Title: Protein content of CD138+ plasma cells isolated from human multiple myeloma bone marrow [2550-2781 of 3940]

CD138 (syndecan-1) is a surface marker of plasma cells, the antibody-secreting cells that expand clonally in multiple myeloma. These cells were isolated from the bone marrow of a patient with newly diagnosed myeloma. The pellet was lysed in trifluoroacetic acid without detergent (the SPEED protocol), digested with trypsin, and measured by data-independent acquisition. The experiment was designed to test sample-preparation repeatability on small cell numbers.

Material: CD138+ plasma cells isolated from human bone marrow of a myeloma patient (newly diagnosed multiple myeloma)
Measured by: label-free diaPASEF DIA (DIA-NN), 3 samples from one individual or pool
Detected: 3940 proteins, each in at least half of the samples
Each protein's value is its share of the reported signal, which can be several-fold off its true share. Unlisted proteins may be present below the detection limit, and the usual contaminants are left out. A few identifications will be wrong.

Phosphopantothenoylcysteine decarboxylase (PPCDC): 45 ppm; Cytosolic 10-formyltetrahydrofolate dehydrogenase (ALDH1L1): 45 ppm; Leucine-rich repeat flightless-interacting protein 1 (LRRFIP1): 45 ppm; Protein unc-13 homolog D (UNC13D): 45 ppm; Dual specificity protein phosphatase 3 (DUSP3): 45 ppm; Deubiquitinating protein VCPIP1 (VCPIP1): 45 ppm; Syntaxin-17 (STX17): 45 ppm; NADH dehydrogenase [ubiquinone] iron-sulfur protein 4, mitochondrial (NDUFS4): 45 ppm; Inner nuclear membrane protein Man1 (LEMD3): 45 ppm; 5'-3' exonuclease PLD3 (PLD3): 45 ppm; ADP-ribosylation factor 6 (ARF6): 45 ppm; Small ribosomal subunit protein uS3m (MRPS24): 45 ppm; tRNA N6-adenosine threonylcarbamoyltransferase, mitochondrial (OSGEPL1): 45 ppm; Ras-related protein Rab-5A (RAB5A): 45 ppm; Sorting nexin-18 (SNX18): 45 ppm; Methylosome protein WDR77 (WDR77): 45 ppm; Developmentally-regulated GTP-binding protein 2 (DRG2): 45 ppm; Tyrosine-protein kinase JAK1 (JAK1): 45 ppm; E3 ubiquitin-protein ligase RNF126 (RNF126): 45 ppm; Leucine--tRNA ligase, mitochondrial (LARS2): 45 ppm; Vimentin-type intermediate filament-associated coiled-coil protein (VMAC): 45 ppm; GDP-L-fucose synthase (GFUS): 45 ppm; Man(5)GlcNAc(2)-PP-dolichol translocation protein RFT1 (RFT1): 45 ppm; NAD-dependent protein deacylase sirtuin-5, mitochondrial (SIRT5): 45 ppm.
Acyl-protein thioesterase 2 (LYPLA2): 44 ppm; Protein CREG1 (CREG1): 44 ppm; Protein mono-ADP-ribosyltransferase PARP4 (PARP4): 44 ppm; FLYWCH family member 2 (FLYWCH2): 44 ppm; 3-keto-steroid reductase/17-beta-hydroxysteroid dehydrogenase 7 (HSD17B7): 44 ppm; Cytochrome b5 (CYB5A): 44 ppm; Phosphorylated adapter RNA export protein (PHAX): 44 ppm; RNA-binding protein FXR2 (FXR2): 44 ppm; Exosome complex component MTR3 (EXOSC6): 44 ppm; Transcriptional repressor NF-X1 (NFX1): 44 ppm; Signal transducing adapter molecule 1 (STAM): 44 ppm; Serine/threonine-protein phosphatase 2A 56 kDa regulatory subunit delta isoform (PPP2R5D): 44 ppm; Axin interactor, dorsalization-associated protein (AIDA): 44 ppm; Beta-1,4-galactosyltransferase 1 (B4GALT1): 44 ppm; Ribonuclease H2 subunit C (RNASEH2C): 44 ppm; ATP-dependent RNA helicase DDX39A (DDX39A): 44 ppm; Zinc finger and BTB domain-containing protein 7A (ZBTB7A): 44 ppm; Phosphoinositide 3-kinase regulatory subunit 4 (PIK3R4): 44 ppm; Selenocysteine-specific elongation factor (EEFSEC): 44 ppm; Mitochondrial import inner membrane translocase subunit Tim22 (TIMM22): 44 ppm; CGG triplet repeat-binding protein 1 (CGGBP1): 44 ppm; E3 ubiquitin-protein ligase KCMF1 (KCMF1): 44 ppm; Intersectin-2 (ITSN2): 44 ppm; DNA repair protein XRCC4 (XRCC4): 44 ppm.
Phosphoacetylglucosamine mutase (PGM3): 44 ppm; Cleavage and polyadenylation specificity factor subunit 1 (CPSF1): 44 ppm; Peptidyl-prolyl cis-trans isomerase NIMA-interacting 1 (PIN1): 43 ppm; Vesicle transport through interaction with t-SNAREs homolog 1B (VTI1B): 43 ppm; DNA damage-binding protein 2 (DDB2): 43 ppm; Integrin beta-1 (ITGB1): 43 ppm; Phosphofurin acidic cluster sorting protein 1 (PACS1): 43 ppm; Serine/threonine-protein kinase 24 (STK24): 43 ppm; Pre-mRNA-splicing factor SYF1 (XAB2): 43 ppm; Centrosomal protein of 128 kDa (CEP128): 43 ppm; Nucleoporin Nup43 (NUP43): 43 ppm; Chromatin target of PRMT1 protein (CHTOP): 43 ppm; Regulation of nuclear pre-mRNA domain-containing protein 2 (RPRD2): 43 ppm; Resistin (RETN): 43 ppm; Epidermal growth factor receptor substrate 15-like 1 (EPS15L1): 43 ppm; Chronophin (PDXP): 43 ppm; 5'-3' exoribonuclease 1 (XRN1): 43 ppm; Golgin subfamily A member 5 (GOLGA5): 43 ppm; Small ribosomal subunit protein uS17m (MRPS17): 43 ppm; Methionine aminopeptidase 1D, mitochondrial (METAP1D): 43 ppm; Selenoprotein K (SELENOK): 43 ppm; Coiled-coil and C2 domain-containing protein 1A (CC2D1A): 43 ppm; Protein phosphatase methylesterase 1 (PPME1): 43 ppm; Protein arginine methyltransferase NDUFAF7, mitochondrial (NDUFAF7): 43 ppm.
Histone acetyltransferase KAT8 (KAT8): 42 ppm; Serine/threonine-protein kinase MRCK beta (CDC42BPB): 42 ppm; Neutral amino acid transporter A (SLC1A4): 42 ppm; StAR-related lipid transfer protein 7, mitochondrial (STARD7): 42 ppm; Protein flightless-1 homolog (FLII): 42 ppm; Tuftelin-interacting protein 11 (TFIP11): 42 ppm; GRIP and coiled-coil domain-containing protein 1 (GCC1): 42 ppm; Brefeldin A-inhibited guanine nucleotide-exchange protein 2 (ARFGEF2): 42 ppm; Thioredoxin domain-containing protein 15 (TXNDC15): 42 ppm; Acyl-CoA-binding domain-containing protein 6 (ACBD6): 42 ppm; Esterase OVCA2 (OVCA2): 42 ppm; Methanethiol oxidase (SELENBP1): 42 ppm; Rho-associated protein kinase 1 (ROCK1): 42 ppm; Mothers against decapentaplegic homolog 2 (SMAD2): 42 ppm; Angio-associated migratory cell protein (AAMP): 42 ppm; Polyunsaturated fatty acid 5-lipoxygenase (ALOX5): 42 ppm; Cytoskeleton-associated protein 5 (CKAP5): 42 ppm; LYR motif-containing protein 2 (LYRM2): 42 ppm; Glutathione peroxidase 7 (GPX7): 42 ppm; Transmembrane protein 106B (TMEM106B): 42 ppm; Ribosome quality control complex subunit TCF25 (TCF25): 42 ppm; Coiled-coil domain-containing protein 18 (CCDC18): 42 ppm; Protein SON (SON): 42 ppm; Gamma-tubulin complex component 3 (TUBGCP3): 42 ppm.
Bifunctional UDP-N-acetylglucosamine 2-epimerase/N-acetylmannosamine kinase (GNE): 42 ppm; YTH domain-containing protein 1 (YTHDC1): 42 ppm; Activating signal cointegrator 1 complex subunit 3 (ASCC3): 42 ppm; ATP-binding cassette sub-family D member 3 (ABCD3): 42 ppm; Chloride channel CLIC-like protein 1 (CLCC1): 42 ppm; RNA-binding protein 42 (RBM42): 42 ppm; THO complex subunit 1 (THOC1): 42 ppm; Fibrinogen gamma chain (FGG): 42 ppm; Tubulin gamma-1 chain (TUBG1): 42 ppm; Asparaginyl-tRNA synthetase (NARS2): 42 ppm; Protein HEXIM1 (HEXIM1): 42 ppm; Ubiquitin-conjugating enzyme E2 Z (UBE2Z): 42 ppm; All-trans-retinol 13,14-reductase (RETSAT): 42 ppm; Serine/arginine-rich splicing factor 4 (SRSF4): 41 ppm; Peroxisomal bifunctional enzyme (EHHADH): 41 ppm; Nibrin (NBN): 41 ppm; Phosphopantothenate--cysteine ligase (PPCS): 41 ppm; NEDD8-activating enzyme E1 regulatory subunit (NAE1): 41 ppm; Cotranscriptional regulator ARB2A (ARB2A): 41 ppm; Fascin (FSCN1): 41 ppm; Aladin (AAAS): 41 ppm; Bifunctional methylenetetrahydrofolate dehydrogenase/cyclohydrolase, mitochondrial (MTHFD2): 41 ppm; DNA polymerase beta (POLB): 41 ppm; GRIP1-associated protein 1 (GRIPAP1): 41 ppm.
CD166 antigen (ALCAM): 41 ppm; Phosphatidate phosphatase LPIN1 (LPIN1): 41 ppm; Alpha-2-macroglobulin receptor-associated protein (LRPAP1): 41 ppm; Protein phosphatase Mn(2+)-dependent 1K (PPM1K): 41 ppm; Splicing factor, arginine/serine-rich 19 (SCAF1): 41 ppm; Syntaxin-18 (STX18): 41 ppm; Ras-related protein Rab-18 (RAB18): 41 ppm; Ribosomal RNA processing protein 1 homolog A (RRP1): 41 ppm; UV excision repair protein RAD23 homolog A (RAD23A): 41 ppm; ATP-dependent zinc metalloprotease YME1L1 (YME1L1): 41 ppm; Beta-hexosaminidase subunit alpha (HEXA): 40 ppm; Serine/threonine-protein phosphatase 2A 56 kDa regulatory subunit epsilon isoform (PPP2R5E): 40 ppm; E3 ubiquitin-protein ligase RNF170 (RNF170): 40 ppm; Activating signal cointegrator 1 complex subunit 1 (ASCC1): 40 ppm; Death-inducer obliterator 1 (DIDO1): 40 ppm; Ceramide transfer protein (CERT1): 40 ppm; Utrophin (UTRN): 40 ppm; Peptidylprolyl isomerase domain and WD repeat-containing protein 1 (PPWD1): 40 ppm; Peptidyl-prolyl cis-trans isomerase G (PPIG): 40 ppm; DNA-directed RNA polymerases I, II, and III subunit RPABC1 (POLR2E): 40 ppm; LIM domain-containing protein 1 (LIMD1): 40 ppm; eIF-2-alpha kinase GCN2 (EIF2AK4): 40 ppm; Serine/threonine-protein kinase mTOR (MTOR): 40 ppm; E3 ubiquitin-protein ligase DTX3L (DTX3L): 40 ppm.
Oxysterol-binding protein-related protein 9 (OSBPL9): 40 ppm; Armadillo repeat-containing X-linked protein 3 (ARMCX3): 40 ppm; Ribosomal RNA processing protein 1 homolog B (RRP1B): 40 ppm; Mitogen-activated protein kinase 3 (MAPK3): 40 ppm; Vacuolar protein sorting-associated protein 29 (VPS29): 40 ppm; Protein SCAF11 (SCAF11): 40 ppm; Glutamyl-tRNA(Gln) amidotransferase subunit C, mitochondrial (GATC): 40 ppm; Uridine 5'-monophosphate synthase (UMPS): 40 ppm; AT-rich interactive domain-containing protein 1A (ARID1A): 40 ppm; Glucocorticoid-induced transcript 1 protein (GLCCI1): 40 ppm; RNA-binding protein 10 (RBM10): 40 ppm; High mobility group protein 20A (HMG20A): 40 ppm; Mitogen-activated protein kinase 1 (MAPK1): 40 ppm; RNA-binding protein NOB1 (NOB1): 40 ppm; Histone PARylation factor 1 (HPF1): 40 ppm; Transducin-like enhancer protein 3 (TLE3): 40 ppm; GATOR2 complex protein MIOS (MIOS): 40 ppm; Conserved oligomeric Golgi complex subunit 7 (COG7): 40 ppm; Glutaredoxin-related protein 5, mitochondrial (GLRX5): 40 ppm; Polynucleotide 5'-hydroxyl-kinase NOL9 (NOL9): 40 ppm; DNA-directed RNA polymerases I and III subunit RPAC1 (POLR1C): 40 ppm; WD repeat-containing protein 3 (WDR3): 39 ppm; dCTP pyrophosphatase 1 (DCTPP1): 39 ppm; Spectrin beta chain, erythrocytic (SPTB): 39 ppm.
Metal cation symporter ZIP14 (SLC39A14): 39 ppm; Lysosome-associated membrane glycoprotein 5 (LAMP5): 39 ppm; Dermokine (DMKN): 39 ppm; p53 and DNA damage-regulated protein 1 (PDRG1): 39 ppm; Prefoldin subunit 3 (VBP1): 39 ppm; Regulation of nuclear pre-mRNA domain-containing protein 1A (RPRD1A): 39 ppm; Ubiquinone biosynthesis O-methyltransferase, mitochondrial (COQ3): 39 ppm; ER membrane protein complex subunit 4 (EMC4): 39 ppm; Coiled-coil domain-containing protein 22 (CCDC22): 39 ppm; Membrane-bound acylglycerophosphatidylinositol O-acyltransferase MBOAT7 (MBOAT7): 39 ppm; Protein phosphatase 1F (PPM1F): 39 ppm; Proton-coupled zinc antiporter SLC30A9, mitochondrial (SLC30A9): 39 ppm; Deoxyribose-phosphate aldolase (DERA): 39 ppm; Cytoplasmic polyadenylation element-binding protein 4 (CPEB4): 39 ppm; SWI/SNF-related matrix-associated actin-dependent regulator of chromatin subfamily D member 2 (SMARCD2): 39 ppm; Unconventional myosin-VI (MYO6): 39 ppm; Zinc finger protein Aiolos (IKZF3): 39 ppm; SRSF protein kinase 1 (SRPK1): 39 ppm; ELKS/Rab6-interacting/CAST family member 1 (ERC1): 39 ppm; Heat shock 70 kDa protein 14 (HSPA14): 39 ppm; 2'-5'-oligoadenylate synthase 3 (OAS3): 39 ppm; Growth arrest-specific protein 2 (GAS2): 39 ppm; Abl interactor 1 (ABI1): 39 ppm; Signal transducer and activator of transcription 3 (STAT3): 39 ppm.
COX assembly mitochondrial protein 2 homolog (CMC2): 39 ppm; Protein NDRG2 (NDRG2): 39 ppm; Beta-catenin-like protein 1 (CTNNBL1): 39 ppm; Sister chromatid cohesion protein PDS5 homolog A (PDS5A): 38 ppm; Testis-expressed protein 264 (TEX264): 38 ppm; Cytochrome c oxidase assembly protein COX19 (COX19): 38 ppm; Large ribosomal subunit protein bL27m (MRPL27): 38 ppm; Methyltransferase-like 26 (METTL26): 38 ppm; Alpha-N-acetylgalactosaminidase (NAGA): 38 ppm; Protein unc-45 homolog A (UNC45A): 38 ppm; Interferon-induced 35 kDa protein (IFI35): 38 ppm; Survival of motor neuron-related-splicing factor 30 (SMNDC1): 38 ppm; Pyruvate carboxylase, mitochondrial (PC): 38 ppm; Thiamine-triphosphatase (THTPA): 38 ppm; Exosome complex exonuclease RRP44 (DIS3): 38 ppm; PRA1 family protein 2 (PRAF2): 38 ppm; TraB domain-containing protein (TRABD): 38 ppm; Cytokine receptor-like factor 3 (CRLF3): 38 ppm; CCAAT/enhancer-binding protein zeta (CEBPZ): 38 ppm; Unconventional myosin-Id (MYO1D): 38 ppm; tRNA-dihydrouridine(47) synthase [NAD(P)(+)]-like (DUS3L): 38 ppm; 1-phosphatidylinositol 4,5-bisphosphate phosphodiesterase eta-1 (PLCH1): 38 ppm; Trimethyllysine dioxygenase, mitochondrial (TMLHE): 38 ppm; Thiopurine S-methyltransferase (TPMT): 38 ppm.
Coiled-coil domain-containing protein 12 (CCDC12): 38 ppm; Charged multivesicular body protein 7 (CHMP7): 38 ppm; Protein SGT1 homolog (SUGT1): 38 ppm; N-acetylgalactosamine kinase (GALK2): 38 ppm; Nucleoporin SEH1 (SEH1L): 38 ppm; Bromodomain-containing protein 2 (BRD2): 38 ppm; Mitogen-activated protein kinase 13 (MAPK13): 38 ppm; UDP-glucose 6-dehydrogenase (UGDH): 38 ppm; Optineurin (OPTN): 38 ppm; SLAM family member 7 (SLAMF7): 38 ppm; EKC/KEOPS complex subunit TP53RK (TP53RK): 38 ppm; Nardilysin (NRDC): 38 ppm; GPI-anchor transamidase component PIGT (PIGT): 38 ppm; Protein MAK16 homolog (MAK16): 38 ppm; Mitochondrial calcium uniporter regulator 1 (MCUR1): 37 ppm; DNA-directed RNA polymerase I subunit RPA2 (POLR1B): 37 ppm.